# grpE Protein GrpE, Staphylococcus aureus

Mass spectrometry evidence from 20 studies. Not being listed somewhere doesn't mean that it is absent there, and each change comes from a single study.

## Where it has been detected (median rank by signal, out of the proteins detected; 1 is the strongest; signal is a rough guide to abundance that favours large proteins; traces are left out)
  cultured cells | #280 of 1400 (19 studies, middle half 180 to 300)

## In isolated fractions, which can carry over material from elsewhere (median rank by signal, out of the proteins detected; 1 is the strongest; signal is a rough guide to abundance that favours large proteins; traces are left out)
  cultured cells, cell surface | #110 of 750 (1 study)
  cultured cells, culture medium | #260 of 1400 (1 study)
  cultured cells, cytoplasm | #200 of 730 (1 study)

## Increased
  Staphylococcus aureus USA300 Lac (JE2) cells | 6 µM L15 (5 h) vs DMSO | 4.9× (n=4)

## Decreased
  ciprofloxacin-resistant Staphylococcus aureus (strain NCTC 8325 background) | A549 cell infection environment vs TSB medium | 1.6× (n=3)
  ciprofloxacin-sensitive Staphylococcus aureus (strain NCTC 8325 background) | A549 cell infection environment vs TSB medium | 1.9× (n=3)
  ciprofloxacin-resistant Staphylococcus aureus (strain NCTC 8325 background) vs ciprofloxacin-sensitive Staphylococcus aureus (strain NCTC 8325 background) | ciprofloxacin-resistant vs ciprofloxacin-sensitive strain, both in TSB medium | 1.6× (n=3)
  Staphylococcus aureus JE2 (MRSA) cultures grown on agar | growth on bovine serum vs growth on BHI | 2.2× (n=5)
  Staphylococcus aureus JE2 (MRSA) cultures grown on agar | growth in milk vs growth on BHI | 4.5× (n=5)
  Staphylococcus aureus JE2 (MRSA) cultures grown on agar | growth in milk vs growth on bovine serum | 1.9× (n=5)